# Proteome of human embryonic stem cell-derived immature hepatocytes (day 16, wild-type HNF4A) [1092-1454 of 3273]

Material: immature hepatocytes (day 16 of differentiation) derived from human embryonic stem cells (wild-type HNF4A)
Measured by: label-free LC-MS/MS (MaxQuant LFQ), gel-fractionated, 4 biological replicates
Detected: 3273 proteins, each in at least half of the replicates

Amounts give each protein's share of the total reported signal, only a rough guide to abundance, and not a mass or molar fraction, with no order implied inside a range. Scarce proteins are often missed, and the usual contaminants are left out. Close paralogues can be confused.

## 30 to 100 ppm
AASS (Alpha-aminoadipic semialdehyde synthase, mitochondrial)
ABCB10 (ATP-binding cassette sub-family B member 10, mitochondrial)
ABCC1 (Multidrug resistance-associated protein 1)
ABHD10 (Palmitoyl-protein thioesterase ABHD10, mitochondrial)
ABHD14B (Putative protein-lysine deacylase ABHD14B)
ACACA (Acetyl-CoA carboxylase 1)
ACBD3 (Golgi resident protein GCP60)
ACP1 (Low molecular weight phosphotyrosine protein phosphatase)
ACSL1 (Long-chain-fatty-acid--CoA ligase 1)
ADI1 (Acireductone dioxygenase)
ADRM1 (Proteasomal ubiquitin receptor ADRM1)
AFDN (Afadin)
AGMAT (Guanidino acid hydrolase, mitochondrial)
AGPAT1 (1-acyl-sn-glycerol-3-phosphate acyltransferase alpha)
AGPS (Alkyldihydroxyacetonephosphate synthase, peroxisomal)
AGTRAP (Type-1 angiotensin II receptor-associated protein)
AIMP1 (Aminoacyl tRNA synthase complex-interacting multifunctional protein 1)
AKR7A2 (Aflatoxin B1 aldehyde reductase member 2)
ANK3 (Ankyrin-3)
ANO6 (Anoctamin-6)
AP1B1 (AP-1 complex subunit beta-1)
AP3D1 (AP-3 complex subunit delta-1)
AP3S1 (AP-3 complex subunit sigma-1)
APPL1 (DCC-interacting protein 13-alpha)
ARCN1 (Coatomer subunit delta)
ARFIP1 (Arfaptin-1)
ARHGAP1 (Rho GTPase-activating protein 1)
ARL15 (ADP-ribosylation factor-like protein 15)
ATP11A (Phospholipid-transporting ATPase IH)
ATP13A1 (Endoplasmic reticulum transmembrane helix translocase)
ATP1B3 (Sodium/potassium-transporting ATPase subunit beta-3)
ATP5F1E/ATP5F1EP2 (ATP synthase F(1) complex subunit epsilon, mitochondrial)
ATP5IF1 (ATPase inhibitor, mitochondrial)
ATP6V0D1 (V-type proton ATPase subunit d 1)
ATP6V1C1 (V-type proton ATPase subunit C 1)
ATP6V1D (V-type proton ATPase subunit D)
ATP6V1F (V-type proton ATPase subunit F)
BACC1 (BPTF-associated chromatin complex component 1)
BAG3 (BAG family molecular chaperone regulator 3)
BAG6 (Large proline-rich protein BAG6)
BAK1 (Bcl-2 homologous antagonist/killer)
BASP1 (Brain acid soluble protein 1)
BCAT2 (Branched-chain-amino-acid aminotransferase, mitochondrial)
BID (BH3-interacting domain death agonist)
BORCS7 (BLOC-1-related complex subunit 7)
C11orf54 (Ester hydrolase C11orf54)
CASK (Peripheral plasma membrane protein CASK)
CBS (Cystathionine beta-synthase)
CBX1 (Chromobox protein homolog 1)
CBX5 (Chromobox protein homolog 5)
CCDC6 (Coiled-coil domain-containing protein 6)
CCDC90B (Coiled-coil domain-containing protein 90B, mitochondrial)
CCT7 (T-complex protein 1 subunit eta)
CDC37 (Hsp90 co-chaperone Cdc37)
CDIPT (CDP-diacylglycerol--inositol 3-phosphatidyltransferase)
CHD4 (Chromodomain-helicase-DNA-binding protein 4)
CLN3 (Battenin)
CLPP (ATP-dependent Clp protease proteolytic subunit, mitochondrial)
COLGALT1 (Procollagen galactosyltransferase 1)
COMMD1 (COMM domain-containing protein 1)
COMT (Catechol O-methyltransferase)
COPS3 (COP9 signalosome complex subunit 3)
COPS4 (COP9 signalosome complex subunit 4)
COX20 (Cytochrome c oxidase assembly protein COX20, mitochondrial)
COX5B (Cytochrome c oxidase subunit 5B, mitochondrial)
CPNE1 (Copine-1)
CPNE3 (Copine-3)
CPPED1 (Serine/threonine-protein phosphatase CPPED1)
CPSF1 (Cleavage and polyadenylation specificity factor subunit 1)
CPT2 (Carnitine O-palmitoyltransferase 2, mitochondrial)
CRKL (Crk-like protein)
CSRP2 (Cysteine and glycine-rich protein 2)
CSTF2 (Cleavage stimulation factor subunit 2)
CSTF2T (Cleavage stimulation factor subunit 2 tau variant)
CTBP1 (C-terminal-binding protein 1)
CTSH (Pro-cathepsin H)
DAG1 (Dystroglycan 1)
DDAH1 (N(G),N(G)-dimethylarginine dimethylaminohydrolase 1)
DDRGK1 (DDRGK domain-containing protein 1)
DDX17 (Probable ATP-dependent RNA helicase DDX17)
DDX6 (Probable ATP-dependent RNA helicase DDX6)
DFFA (DNA fragmentation factor subunit alpha)
DHCR7 (7-dehydrocholesterol reductase)
DHX15 (ATP-dependent RNA helicase DHX15)
DLG1 (Disks large homolog 1)
DNAJB11 (DnaJ homolog subfamily B member 11)
DPM3 (Dolichol-phosphate mannosyltransferase subunit 3)
DR1 (Protein Dr1)
DYNC1I2 (Cytoplasmic dynein 1 intermediate chain 2)
E7EX87
EIF2B1 (Translation initiation factor eIF2B subunit alpha)
EIF3B (Eukaryotic translation initiation factor 3 subunit B)
EIF3E (Eukaryotic translation initiation factor 3 subunit E)
EIF3F (Eukaryotic translation initiation factor 3 subunit F)
EIF3G (Eukaryotic translation initiation factor 3 subunit G)
EIF3H (Eukaryotic translation initiation factor 3 subunit H)
EIF3I (Eukaryotic translation initiation factor 3 subunit I)
EIF4B (Eukaryotic translation initiation factor 4B)
EIF4G2 (Eukaryotic translation initiation factor 4 gamma 2)
ELOVL1 (Very long chain fatty acid elongase 1)
EMC1 (ER membrane protein complex subunit 1)
ERAP1 (Endoplasmic reticulum aminopeptidase 1)
ERGIC1 (Endoplasmic reticulum-Golgi intermediate compartment protein 1)
ESD (S-formylglutathione hydrolase)
ETF1 (Eukaryotic peptide chain release factor subunit 1)
ETHE1 (Persulfide dioxygenase ETHE1, mitochondrial)
FABP3 (Fatty acid-binding protein, heart)
FAM3C (Protein FAM3C)
FARSB (Phenylalanine--tRNA ligase beta subunit)
FKBP10 (Peptidyl-prolyl cis-trans isomerase FKBP10)
FKBP2 (Peptidyl-prolyl cis-trans isomerase FKBP2)
FKBP4 (Peptidyl-prolyl cis-trans isomerase FKBP4)
FLII (Protein flightless-1 homolog)
FLRT3 (Leucine-rich repeat transmembrane protein FLRT3)
FTO (Alpha-ketoglutarate-dependent dioxygenase FTO)
FUCA1 (Tissue alpha-L-fucosidase)
FUCA2 (Plasma alpha-L-fucosidase)
FXN (Frataxin, mitochondrial)
GAK (Cyclin-G-associated kinase)
GAMT (Guanidinoacetate N-methyltransferase)
GCC2 (GRIP and coiled-coil domain-containing protein 2)
GCLC (Glutamate--cysteine ligase catalytic subunit)
GCLM (Glutamate--cysteine ligase regulatory subunit)
GCSH (Glycine cleavage system H protein, mitochondrial)
GDI1 (Rab GDP dissociation inhibitor alpha)
GET3 (ATPase GET3)
GHITM (Growth hormone-inducible transmembrane protein)
GLUL (Glutamine synthetase)
GNA11 (Guanine nucleotide-binding protein subunit alpha-11)
GNAI3 (Guanine nucleotide-binding protein G(i) subunit alpha-3)
GOLM1 (Golgi membrane protein 1)
GPX4 (Phospholipid hydroperoxide glutathione peroxidase GPX4)
GSS (Glutathione synthetase)
GUSB (Beta-glucuronidase)
HACD3 (Very-long-chain (3R)-3-hydroxyacyl-CoA dehydratase 3)
HDDC2 (5'-deoxynucleotidase HDDC2)
HMGB2 (High mobility group protein B2)
HMGCL (Hydroxymethylglutaryl-CoA lyase, mitochondrial)
HNRNPA0 (Heterogeneous nuclear ribonucleoprotein A0)
HNRNPH1 (Heterogeneous nuclear ribonucleoprotein H)
HNRNPUL1 (Heterogeneous nuclear ribonucleoprotein U-like protein 1)
HNRNPUL2 (Heterogeneous nuclear ribonucleoprotein U-like protein 2)
HOOK3 (Protein Hook homolog 3)
HSPB1 (Heat shock protein beta-1)
HTATIP2 (Protein HTATIP2)
IDE (Insulin-degrading enzyme)
IDH3A (Isocitrate dehydrogenase [NAD] subunit alpha, mitochondrial)
IDH3B (Isocitrate dehydrogenase [NAD] subunit beta, mitochondrial)
IER3IP1 (Immediate early response 3-interacting protein 1)
IGF2BP1 (Insulin-like growth factor 2 mRNA-binding protein 1)
IGSF1 (Immunoglobulin superfamily member 1)
ISG15 (Ubiquitin-like protein ISG15)
ISOC1 (Isochorismatase domain-containing protein 1)
ITGA3 (Integrin alpha-3)
ITGA6 (Integrin alpha-6)
ITGB6 (Integrin beta-6)
IVD (Isovaleryl-CoA dehydrogenase, mitochondrial)
KGD4 (Alpha-ketoglutarate dehydrogenase component 4)
KIF5B (Kinesin-1 heavy chain)
LIN28A (Protein lin-28 homolog A)
LLGL1 (Lethal(2) giant larvae protein homolog 1)
LLGL2 (LLGL scribble cell polarity complex component 2)
LMBRD1 (Lysosomal cobalamin transport escort protein LMBD1)
LMF2 (Lipase maturation factor 2)
LNPEP (Leucyl-cystinyl aminopeptidase)
LPCAT1 (Lysophosphatidylcholine acyltransferase 1)
LPCAT3 (Lysophospholipid acyltransferase 5)
LRRC59 (Leucine-rich repeat-containing protein 59)
LSM1 (U6 snRNA-associated Sm-like protein LSm1)
LSM6 (U6 snRNA-associated Sm-like protein LSm6)
LYPLAL1 (Lysophospholipase-like protein 1)
LZIC (Protein LZIC)
MAOB (Amine oxidase [flavin-containing] B)
MAPK14 (Mitogen-activated protein kinase 14)
MAT1A (S-adenosylmethionine synthase isoform type-1)
MAT2B (Methionine adenosyltransferase 2 subunit beta)
MATR3 (Matrin-3)
MAVS (Mitochondrial antiviral-signaling protein)
MBOAT7 (Membrane-bound acylglycerophosphatidylinositol O-acyltransferase MBOAT7)
MCCC2 (Methylcrotonoyl-CoA carboxylase beta chain, mitochondrial)
ME1 (NADP-dependent malic enzyme)
MMP14 (Matrix metalloproteinase-14)
MMUT (Methylmalonyl-CoA mutase, mitochondrial)
MOGS (Mannosyl-oligosaccharide glucosidase)
MPV17 (Mitochondrial inner membrane protein Mpv17)
MRPL17 (Large ribosomal subunit protein bL17m)
MRPL20 (Large ribosomal subunit protein bL20m)
MRPL40 (Large ribosomal subunit protein mL40)
MRPL43 (Large ribosomal subunit protein mL43)
MRPL47 (Large ribosomal subunit protein uL29m)
MRPL49 (Large ribosomal subunit protein mL49)
MRPS14 (Small ribosomal subunit protein uS14m)
MRPS22 (Small ribosomal subunit protein mS22)
MRPS23 (Small ribosomal subunit protein mS23)
MRPS7 (Small ribosomal subunit protein uS7m)
MTAP (S-methyl-5'-thioadenosine phosphorylase)
MTHFD1 (C-1-tetrahydrofolate synthase, cytoplasmic)
MTOR (Serine/threonine-protein kinase mTOR)
MYH9 (Myosin-9)
MYO6 (Unconventional myosin-VI)
NAE1 (NEDD8-activating enzyme E1 regulatory subunit)
NAGA (Alpha-N-acetylgalactosaminidase)
NARS1 (Asparagine--tRNA ligase, cytoplasmic)
NDRG1 (Protein NDRG1)
NDUFA6 (NADH dehydrogenase [ubiquinone] 1 alpha subcomplex subunit 6)
NDUFAF2 (NADH dehydrogenase [ubiquinone] 1 alpha subcomplex assembly factor 2)
NDUFAF3 (NADH dehydrogenase [ubiquinone] 1 alpha subcomplex assembly factor 3)
NDUFAF4 (NADH dehydrogenase [ubiquinone] 1 alpha subcomplex assembly factor 4)
NDUFB10 (NADH dehydrogenase [ubiquinone] 1 beta subcomplex subunit 10)
NDUFV3 (NADH dehydrogenase [ubiquinone] flavoprotein 3, mitochondrial)
NEDD8 (NEDD8 ubiquitin like modifier)
NME3 (Nucleoside diphosphate kinase 3)
NMT1 (Glycylpeptide N-tetradecanoyltransferase 1)
NONO (Non-POU domain-containing octamer-binding protein)
NSF (Vesicle-fusing ATPase)
NT5C (5'(3')-deoxyribonucleotidase, cytosolic type)
NT5C2 (Cytosolic purine 5'-nucleotidase)
NUDT16L1 (Tudor-interacting repair regulator protein)
NUDT5 (ADP-sugar pyrophosphatase)
NUMA1 (Nuclear mitotic apparatus protein 1)
NUP35 (Nucleoporin NUP35)
OCIAD1 (OCIA domain-containing protein 1)
OGFR (Opioid growth factor receptor)
OPA1 (Dynamin-like GTPase OPA1, mitochondrial)
P3H1 (Prolyl 3-hydroxylase 1)
PABPC4 (Polyadenylate-binding protein 4)
PABPN1 (Polyadenylate-binding protein 2)
PAFAH1B1 (Platelet-activating factor acetylhydrolase IB subunit beta)
PAPSS2 (Bifunctional 3'-phosphoadenosine 5'-phosphosulfate synthase 2)
PARVA (Alpha-parvin)
PAWR (PRKC apoptosis WT1 regulator protein)
PCCA (Propionyl-CoA carboxylase alpha chain, mitochondrial)
PCNA (Proliferating cell nuclear antigen)
PCNP (PEST proteolytic signal-containing nuclear protein)
PDHX (Pyruvate dehydrogenase protein X component, mitochondrial)
PDS5A (Sister chromatid cohesion protein PDS5 homolog A)
PFDN5 (Prefoldin subunit 5)
PI4K2A (Phosphatidylinositol 4-kinase type 2-alpha)
PIN1 (Peptidyl-prolyl cis-trans isomerase NIMA-interacting 1)
PITPNB (Phosphatidylinositol transfer protein beta isoform)
PITRM1 (Presequence protease, mitochondrial)
PLA2G15 (Lysosomal phospholipase A and acyltransferase)
PLCD1 (1-phosphatidylinositol 4,5-bisphosphate phosphodiesterase delta-1)
PLOD1 (Procollagen-lysine,2-oxoglutarate 5-dioxygenase 1)
PMPCB (Mitochondrial-processing peptidase subunit beta)
PNPT1 (Polyribonucleotide nucleotidyltransferase 1, mitochondrial)
PODXL (Podocalyxin)
POLDIP2 (Polymerase delta-interacting protein 2)
POLR2H (DNA-directed RNA polymerases I, II, and III subunit RPABC3)
PPIH (Peptidyl-prolyl cis-trans isomerase H)
PPP4C (Serine/threonine-protein phosphatase 4 catalytic subunit)
PSMB7 (Proteasome subunit beta type-7)
PSME4 (Proteasome activator complex subunit 4)
PTPA (Serine/threonine-protein phosphatase 2A activator)
QARS1 (Glutamine--tRNA ligase)
QKI (KH domain-containing RNA-binding protein QKI)
RAB27A (Ras-related protein Rab-27A)
RAB35 (Ras-related protein Rab-35)
RAB39A (Ras-related protein Rab-39A)
RAB43 (Ras-related protein Rab-43)
RAD50 (DNA repair protein RAD50)
RANBP2 (E3 SUMO-protein ligase RanBP2)
RBBP7 (Histone-binding protein RBBP7)
RBP1 (Retinol-binding protein 1)
RCC2 (Protein RCC2)
RDH11 (Retinol dehydrogenase 11)
RER1 (Protein RER1)
RHEB (GTP-binding protein Rheb)
RMDN1 (Regulator of microtubule dynamics protein 1)
RPA1 (Replication protein A 70 kDa DNA-binding subunit)
RPA3 (Replication protein A 14 kDa subunit)
RPL10A (Large ribosomal subunit protein uL1)
RPL12 (Large ribosomal subunit protein uL11)
RPL13A (Large ribosomal subunit protein uL13)
RPL23 (Large ribosomal subunit protein uL14)
RPL3 (Large ribosomal subunit protein uL3)
RPL38 (Large ribosomal subunit protein eL38)
RPL4 (Large ribosomal subunit protein uL4)
RPL6 (Large ribosomal subunit protein eL6)
RPL7 (Large ribosomal subunit protein uL30)
RPL9 (Large ribosomal subunit protein uL6)
RPLP2 (Large ribosomal subunit protein P2)
RPRD1B (Regulation of nuclear pre-mRNA domain-containing protein 1B)
RPS11 (Small ribosomal subunit protein uS17)
RPS2 (Small ribosomal subunit protein uS5)
RPS27 (Small ribosomal subunit protein eS27)
RPS4X/RPS4Y1 (Small ribosomal subunit protein eS4, X isoform)
RTCB (RNA-splicing ligase RtcB homolog)
RUVBL1 (RuvB-like 1)
RUVBL2 (RuvB-like 2)
SAE1 (SUMO-activating enzyme subunit 1)
SART3 (Spliceosome associated factor 3, U4/U6 recycling protein)
SCRIB (Protein scribble homolog)
SDHC (Succinate dehydrogenase cytochrome b560 subunit, mitochondrial)
SEC23IP (SEC23-interacting protein)
SEC61G (Protein transport protein Sec61 subunit gamma)
SELENOF (Selenoprotein F)
SEPTIN8 (Septin-8)
SF1 (Splicing factor 1)
SGTA (Small glutamine-rich tetratricopeptide repeat-containing protein alpha)
SH3GLB1 (Endophilin-B1)
SIDT2 (SID1 transmembrane family member 2)
SLC29A3 (Equilibrative nucleoside transporter 3)
SLC30A1 (Proton-coupled zinc antiporter SLC30A1)
SLC38A7 (Sodium-coupled neutral amino acid transporter 7)
SLC4A7 (Sodium bicarbonate cotransporter 3)
SLC7A1 (High affinity cationic amino acid transporter 1)
SLIRP (SRA stem-loop-interacting RNA-binding protein, mitochondrial)
SLK (STE20-like serine/threonine-protein kinase)
SMPD1 (Sphingomyelin phosphodiesterase)
SNRPA1 (U2 small nuclear ribonucleoprotein A')
SNRPB/SNRPN (Small nuclear ribonucleoprotein-associated proteins B and B')
SNU13 (NHP2-like protein 1)
SORD (Sorbitol dehydrogenase)
SPCS3 (Signal peptidase complex subunit 3)
SPR (Sepiapterin reductase)
SQOR (Sulfide:quinone oxidoreductase, mitochondrial)
SRP9 (Signal recognition particle 9 kDa protein)
SSR1 (Translocon-associated protein subunit alpha)
STARD3NL (STARD3 N-terminal-like protein)
STAT1 (Signal transducer and activator of transcription 1-alpha/beta)
STAT3 (Signal transducer and activator of transcription 3)
SULT1A3 (Sulfotransferase 1A3)
SWAP70 (Switch-associated protein 70)
SYNJ2BP (Synaptojanin-2-binding protein)
SYPL1 (Synaptophysin-like protein 1)
TAX1BP3 (Tax1-binding protein 3)
TCEA1 (Transcription elongation factor A protein 1)
TCOF1 (Treacle protein)
TIMM23/TIMM23B (Mitochondrial import inner membrane translocase subunit Tim23)
TMCO1 (Calcium load-activated calcium channel)
TMED7/TICAM2 (Transmembrane emp24 domain-containing protein 7)
TMEM192 (Transmembrane protein 192)
TMEM205 (Transmembrane protein 205)
TMEM43 (Transmembrane protein 43)
TMEM65 (Transmembrane protein 65)
TMPO (Lamina-associated polypeptide 2, isoforms beta/gamma)
TMTC3 (Protein O-mannosyl-transferase TMTC3)
TMX1 (Thioredoxin-related transmembrane protein 1)
TMX2 (Thioredoxin-related transmembrane protein 2)
TOM1 (Target of Myb1 membrane trafficking protein)
TP53I3 (Quinone oxidoreductase PIG3)
TRIP11 (Thyroid receptor-interacting protein 11)
TTYH3 (Protein tweety homolog 3)
TUBB4A (Tubulin beta-4A chain)
UBA2 (SUMO-activating enzyme subunit 2)
UBA6 (Ubiquitin-like modifier-activating enzyme 6)
UBE2I (SUMO-conjugating enzyme UBC9)
UBLCP1 (Ubiquitin-like domain-containing CTD phosphatase 1)
UBXN4 (UBX domain-containing protein 4)
UFC1 (Ubiquitin-fold modifier-conjugating enzyme 1)
UFD1 (Ubiquitin recognition factor in ER-associated degradation protein 1)
UQCRH (Cytochrome b-c1 complex subunit 6, mitochondrial)
USP7 (Ubiquitin carboxyl-terminal hydrolase 7)
VAMP2 (Vesicle-associated membrane protein 2)
VARS1 (Valine--tRNA ligase)
VCAN (Versican core protein)
VIM (Vimentin)
VPS26A (Vacuolar protein sorting-associated protein 26A)
VTA1 (Vacuolar protein sorting-associated protein VTA1 homolog)
XPO7 (Exportin-7)
YAP1 (Transcriptional coactivator YAP1)
YKT6 (Synaptobrevin homolog YKT6)